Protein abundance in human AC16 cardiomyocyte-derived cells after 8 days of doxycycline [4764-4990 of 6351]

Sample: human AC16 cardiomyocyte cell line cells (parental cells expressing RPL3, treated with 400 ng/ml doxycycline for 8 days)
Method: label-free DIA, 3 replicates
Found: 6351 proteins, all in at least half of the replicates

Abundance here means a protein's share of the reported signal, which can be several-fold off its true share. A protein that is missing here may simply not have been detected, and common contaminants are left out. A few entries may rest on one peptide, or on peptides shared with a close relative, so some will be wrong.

Iron-sulfur cluster assembly factor IBA57, mitochondrial (IBA57): 13 ppm; Ubiquinone biosynthesis protein COQ9, mitochondrial (COQ9): 13 ppm; Phenylalanine--tRNA ligase, mitochondrial (FARS2): 13 ppm; TSC22 domain family protein 4 (TSC22D4): 13 ppm; Protein CASC3 (CASC3): 13 ppm; Peroxisomal membrane protein 2 (PXMP2): 13 ppm; Cyclin-dependent kinase 19 (CDK19/CDK8): 13 ppm; Myocyte-specific enhancer factor 2D (MEF2D): 13 ppm; Iron-sulfur cluster assembly 1 homolog, mitochondrial (ISCA1): 13 ppm; Gem-associated protein 6 (GEMIN6): 13 ppm; Surfeit locus protein 6 (SURF6): 13 ppm; Chromobox protein homolog 8 (CBX8): 13 ppm; Small ribosomal subunit protein uS14m (MRPS14): 13 ppm; Interleukin-6 receptor subunit beta (IL6ST): 13 ppm; Vesicle transport protein SEC20 (BNIP1): 13 ppm; ELL-associated factor 1 (EAF1): 13 ppm; Syntaxin-10 (STX10): 13 ppm; ADP-ribosylation factor-related protein 1 (ARFRP1): 13 ppm; ATP-binding cassette sub-family B member 6 (ABCB6): 13 ppm; Protein FAM3A (FAM3A): 13 ppm; GDP-Man:Man(3)GlcNAc(2)-PP-Dol alpha-1,2-mannosyltransferase (ALG11): 13 ppm; Phospholipid scramblase 3 (PLSCR3): 13 ppm; Nuclear receptor-binding factor 2 (NRBF2): 13 ppm; Receptor expression-enhancing protein 3 (REEP3): 13 ppm; Mitochondrial import inner membrane translocase subunit Tim17-B (TIMM17B): 13 ppm; Interferon-induced transmembrane protein 2 (IFITM2): 13 ppm; Syntaxin-3 (STX3): 13 ppm; Protein TANC1 (TANC1): 13 ppm; Ubiquitin-conjugating enzyme E2 J2 (UBE2J2): 13 ppm; E3 ubiquitin-protein ligase TRIM65 (TRIM65): 13 ppm.
Tetraspanin-31 (TSPAN31): 13 ppm; Vacuolar protein sorting-associated protein 26B (VPS26B): 13 ppm; Transcription factor 20 (TCF20): 13 ppm; Mannose-6-phosphate isomerase (MPI): 13 ppm; GRIP1-associated protein 1 (GRIPAP1): 13 ppm; Lipid droplet-associated hydrolase (LDAH): 13 ppm; Germinal-center associated nuclear protein (MCM3AP): 13 ppm; Peroxisomal membrane protein PEX13 (PEX13): 13 ppm; Starch-binding domain-containing protein 1 (STBD1): 13 ppm; Peroxisomal biogenesis factor 3 (PEX3): 13 ppm; HAUS augmin-like complex subunit 1 (HAUS1): 13 ppm; E3 ubiquitin-protein ligase RNF4 (RNF4): 13 ppm; Large ribosomal subunit protein uL10m (MRPL10): 13 ppm; Leucine-rich repeat-containing protein 20 (LRRC20): 13 ppm; Mucolipin-1 (MCOLN1): 13 ppm; Histone deacetylase complex subunit SAP130 (SAP130): 13 ppm; Breast cancer type 1 susceptibility protein (BRCA1): 13 ppm; Transforming growth factor-beta receptor-associated protein 1 (TGFBRAP1): 13 ppm; Cell division control protein 45 homolog (CDC45): 13 ppm; Vacuolar protein sorting-associated protein 11 homolog (VPS11): 13 ppm; Protein O-glucosyltransferase 2 (POGLUT2): 13 ppm; Homocysteine-responsive endoplasmic reticulum-resident ubiquitin-like domain member 1 protein (HERPUD1): 13 ppm; Beta-1,4-galactosyltransferase 4 (B4GALT4): 13 ppm; Cyclic AMP-dependent transcription factor ATF-6 alpha (ATF6): 13 ppm; DNA-directed RNA polymerase III subunit RPC2 (POLR3B): 13 ppm; Acyl-CoA dehydrogenase family member 11 (ACAD11): 13 ppm; Programmed cell death protein 2 (PDCD2): 13 ppm; Transmembrane protein 87B (TMEM87B): 13 ppm; Dyslexia-associated protein KIAA0319-like protein (KIAA0319L): 13 ppm; TGF-beta receptor type-1 (TGFBR1): 13 ppm.
Peroxisomal membrane protein PMP34 (SLC25A17): 13 ppm; Transcriptional adapter 2-beta (TADA2B): 13 ppm; E3 ubiquitin-protein ligase Midline-1 (MID1): 13 ppm; Nicotinate-nucleotide pyrophosphorylase [carboxylating] (QPRT): 13 ppm; BRCA1-A complex subunit RAP80 (UIMC1): 13 ppm; Polycystin-2 (PKD2): 13 ppm; Pygopus homolog 2 (PYGO2): 13 ppm; DNA repair protein complementing XP-C cells (XPC): 13 ppm; Nonsense-mediated mRNA decay factor SMG5 (SMG5): 13 ppm; Armadillo repeat-containing X-linked protein 2 (ARMCX2): 13 ppm; Nuclear receptor coactivator 7 (NCOA7): 13 ppm; RNA exonuclease 4 (REXO4): 13 ppm; Collagen alpha-2(IV) chain (COL4A2): 13 ppm; Transmembrane protein 222 (TMEM222): 13 ppm; Beta-glucuronidase (GUSB): 13 ppm; Structural maintenance of chromosomes protein 5 (SMC5): 13 ppm; WD repeat domain phosphoinositide-interacting protein 4 (WDR45): 13 ppm; DnaJ homolog subfamily C member 1 (DNAJC1): 13 ppm; 5-taurinomethyluridine-[tRNA] synthase subunit GTPB3, mitochondrial (GTPBP3): 13 ppm; TraB domain-containing protein (TRABD): 12 ppm; Acyl-coenzyme A diphosphatase NUDT19 (NUDT19): 12 ppm; SH3KBP1-binding protein 1 (SHKBP1): 12 ppm; Protein arginine methyltransferase NDUFAF7, mitochondrial (NDUFAF7): 12 ppm; Protein phosphatase Slingshot homolog 3 (SSH3): 12 ppm; Serine/threonine-protein kinase Chk1 (CHEK1): 12 ppm; Ubiquitin-conjugating enzyme E2 E1 (UBE2E1): 12 ppm; Echinoderm microtubule-associated protein-like 2 (EML2): 12 ppm; Arpin (ARPIN): 12 ppm; Rho guanine nucleotide exchange factor 18 (ARHGEF18): 12 ppm; NF-kappa-B inhibitor epsilon (NFKBIE): 12 ppm.
Telomeric repeat-binding factor 2 (TERF2): 12 ppm; Arf-GAP domain and FG repeat-containing protein 2 (AGFG2): 12 ppm; NGFI-A-binding protein 2 (NAB2): 12 ppm; Mediator of RNA polymerase II transcription subunit 22 (MED22): 12 ppm; Non-structural maintenance of chromosomes element 3 homolog (NSMCE3): 12 ppm; Serine/threonine-protein kinase Nek9 (NEK9): 12 ppm; Alpha-1,2-mannosyltransferase ALG9 (ALG9): 12 ppm; BAG family molecular chaperone regulator 4 (BAG4): 12 ppm; Fibroblast growth factor 1 (FGF1): 12 ppm; NAD-dependent protein deacetylase sirtuin-2 (SIRT2): 12 ppm; DNA-directed RNA polymerase II subunit RPB4 (POLR2D): 12 ppm; RAC-gamma serine/threonine-protein kinase (AKT3): 12 ppm; Tetratricopeptide repeat protein 5 (TTC5): 12 ppm; Death domain-containing protein CRADD (CRADD): 12 ppm; Caspase recruitment domain-containing protein 19 (CARD19): 12 ppm; E3 ubiquitin-protein ligase RBBP6 (RBBP6): 12 ppm; Zinc finger protein 106 (ZNF106): 12 ppm; mRNA-decapping enzyme 1A (DCP1A): 12 ppm; Macoilin (MACO1): 12 ppm; Protein GPR107 (GPR107): 12 ppm; tRNA (guanine(37)-N(1))-methyltransferase (TRMT5): 12 ppm; Sorting nexin-33 (SNX33): 12 ppm; ER lumen protein-retaining receptor 2 (KDELR2): 12 ppm; NAD(P)H oxidoreductase RTN4IP1, mitochondrial (RTN4IP1): 12 ppm; Transmembrane protein 115 (TMEM115): 12 ppm; HAUS augmin-like complex subunit 3 (HAUS3): 12 ppm; Protein adenylyltransferase SelO, mitochondrial (SELENOO): 12 ppm; Caveolae-associated protein 2 (CAVIN2): 12 ppm; Oncostatin-M-specific receptor subunit beta (OSMR): 12 ppm; Transmembrane protein 120A (TMEM120A): 12 ppm.
Mitochondrial import inner membrane translocase subunit Tim29 (TIMM29): 12 ppm; N-alpha-acetyltransferase 30 (NAA30): 12 ppm; tRNA-dihydrouridine(47) synthase [NAD(P)(+)]-like (DUS3L): 12 ppm; Glutathione-specific gamma-glutamylcyclotransferase 2 (CHAC2): 12 ppm; Dehydrogenase/reductase SDR family member 6 (BDH2): 12 ppm; NFX1-type zinc finger-containing protein 1 (ZNFX1): 12 ppm; Claspin (CLSPN): 12 ppm; Electron transfer flavoprotein-ubiquinone oxidoreductase, mitochondrial (ETFDH): 12 ppm; Mas-related G-protein coupled receptor member F (MRGPRF): 12 ppm; Leucine zipper transcription factor-like protein 1 (LZTFL1): 12 ppm; Beta-1,3-galactosyltransferase 6 (B3GALT6): 12 ppm; Testis-expressed protein 264 (TEX264): 12 ppm; Ganglioside-induced differentiation-associated protein 1 (GDAP1): 12 ppm; LIM domain-containing protein ajuba (AJUBA): 12 ppm; 3-hydroxy-3-methylglutaryl-coenzyme A reductase (HMGCR): 12 ppm; Prosalusin (TOR2A): 12 ppm; Dehydrogenase/reductase SDR family member 4 (DHRS4): 12 ppm; Phosphatidylinositol 5-phosphate 4-kinase type-2 alpha (PIP4K2A): 12 ppm; Methenyltetrahydrofolate synthase domain-containing protein (MTHFSD): 12 ppm; Adenylyltransferase and sulfurtransferase MOCS3 (MOCS3): 12 ppm; Volume-regulated anion channel subunit LRRC8E (LRRC8E): 12 ppm; E3 ubiquitin-protein ligase UBR1 (UBR1): 12 ppm; E3 ubiquitin-protein transferase MAEA (MAEA): 12 ppm; E3 ubiquitin-protein ligase MIB1 (MIB1): 12 ppm; Lon protease homolog 2, peroxisomal (LONP2): 12 ppm; Centrin-3 (CETN3): 12 ppm; Large ribosomal subunit protein mL52 (MRPL52): 12 ppm; Arginyl-tRNA--protein transferase 1 (ATE1): 12 ppm; tRNA 2'-phosphotransferase 1 (TRPT1): 12 ppm; Signal peptidase complex catalytic subunit SEC11C (SEC11C): 12 ppm.
Solute carrier family 35 member E1 (SLC35E1): 12 ppm; Dimethyladenosine transferase 1, mitochondrial (TFB1M): 12 ppm; DNL-type zinc finger protein (DNLZ): 12 ppm; Mediator of RNA polymerase II transcription subunit 24 (MED24): 12 ppm; Protein bicaudal C homolog 1 (BICC1): 12 ppm; Dolichyldiphosphatase 1 (DOLPP1): 12 ppm; Sodium/myo-inositol cotransporter (SLC5A3): 12 ppm; High mobility group protein 20A (HMG20A): 12 ppm; Protein tyrosine phosphatase type IVA 2 (PTP4A2): 12 ppm; Transcriptional adapter 3 (TADA3): 12 ppm; CXXC-type zinc finger protein 1 (CXXC1): 12 ppm; 2-(3-amino-3-carboxypropyl)histidine synthase subunit 2 (DPH2): 12 ppm; Peroxisomal targeting signal 1 receptor (PEX5): 12 ppm; Coiled-coil domain-containing protein 85B (CCDC85B): 12 ppm; DISP complex protein LRCH3 (LRCH3): 12 ppm; Distal membrane-arm assembly complex protein 1 (DMAC1): 12 ppm; Myotubularin-related protein 9 (MTMR9): 12 ppm; RecQ-mediated genome instability protein 1 (RMI1): 12 ppm; MHC class II regulatory factor RFX1 (RFX1): 12 ppm; Nucleolar MIF4G domain-containing protein 1 (NOM1): 12 ppm; Cell cycle checkpoint protein RAD1 (RAD1): 12 ppm; Integrator complex subunit 14 (INTS14): 12 ppm; Serine/threonine-protein phosphatase 2A regulatory subunit B'' subunit alpha (PPP2R3A): 12 ppm; Serine/threonine-protein kinase RIO1 (RIOK1): 12 ppm; BolA-like protein 1 (BOLA1): 12 ppm; NAD kinase 2, mitochondrial (NADK2): 12 ppm; Gem-associated protein 7 (GEMIN7): 12 ppm; NEDD4 family-interacting protein 2 (NDFIP2): 12 ppm; YTH domain-containing protein 1 (YTHDC1): 12 ppm; GDP-mannose 4,6 dehydratase (GMDS): 12 ppm.
PABIR family member 2 (PABIR2): 12 ppm; Erythroid differentiation-related factor 1 (EDRF1): 12 ppm; Zinc finger CCHC domain-containing protein 3 (ZCCHC3): 12 ppm; Transcription factor Gibbin (AHDC1): 12 ppm; TRAF-type zinc finger domain-containing protein 1 (TRAFD1): 12 ppm; ATP-dependent DNA helicase Q4 (RECQL4): 12 ppm; Required for meiotic nuclear division protein 1 homolog (RMND1): 12 ppm; Mitochondrial tRNA methylthiotransferase CDK5RAP1 (CDK5RAP1): 12 ppm; Bromodomain-containing protein 2 (BRD2): 12 ppm; Transcription initiation factor TFIID subunit 8 (TAF8): 12 ppm; Polyadenylate-binding protein 3 (PABPC3): 12 ppm; Methyltransferase HEMK2 (HEMK2): 12 ppm; TBC1 domain family member 17 (TBC1D17): 12 ppm; Pseudouridylate synthase RPUSD2 (RPUSD2): 11 ppm; Ankyrin repeat and SOCS box protein 6 (ASB6): 11 ppm; Cyclin-D1-binding protein 1 (CCNDBP1): 11 ppm; Rho GTPase-activating protein 10 (ARHGAP10): 11 ppm; BLOC-2 complex member HPS3 (HPS3): 11 ppm; Mitochondrial nicotinamide adenine dinucleotide transporter SLC25A51 (SLC25A51/SLC25A52): 11 ppm; Tumor protein p63-regulated gene 1-like protein (TPRG1L): 11 ppm; E3 ubiquitin-protein ligase TRIM47 (TRIM47): 11 ppm; Cytochrome c oxidase assembly protein COX11, mitochondrial (COX11): 11 ppm; Paralemmin-1 (PALM): 11 ppm; Mitogen-activated protein kinase 8 (MAPK8): 11 ppm; Active breakpoint cluster region-related protein (ABR): 11 ppm; Gigaxonin (GAN): 11 ppm; Metalloproteinase inhibitor 2 (TIMP2): 11 ppm; Integrin alpha-2 (ITGA2): 11 ppm; Transcription termination factor 3, mitochondrial (MTERF3): 11 ppm; Tripartite motif-containing protein 3 (TRIM3): 11 ppm.
Protein prune homolog 2 (PRUNE2): 11 ppm; Transcription factor Dp-1 (TFDP1): 11 ppm; Aldehyde dehydrogenase, mitochondrial (ALDH2): 11 ppm; Late secretory pathway protein AVL9 homolog (AVL9): 11 ppm; Myotubularin-related protein 5 (SBF1): 11 ppm; Tumor necrosis factor receptor superfamily member 10B (TNFRSF10B): 11 ppm; NF-kappa-B-activating protein (NKAP): 11 ppm; Microprocessor complex subunit DGCR8 (DGCR8): 11 ppm; BET1-like protein (BET1L): 11 ppm; Ribosomal oxygenase 1 (RIOX1): 11 ppm; Centromere protein U (CENPU): 11 ppm; Mitochondrial potassium channel (CCDC51): 11 ppm; Glycerol-3-phosphate dehydrogenase 1-like protein (GPD1L): 11 ppm; Paired amphipathic helix protein Sin3b (SIN3B): 11 ppm; Aminoacylase-1 (ACY1): 11 ppm; Cyclin-dependent kinase 4 inhibitor C (CDKN2C): 11 ppm; Zinc finger MYND domain-containing protein 11 (ZMYND11): 11 ppm.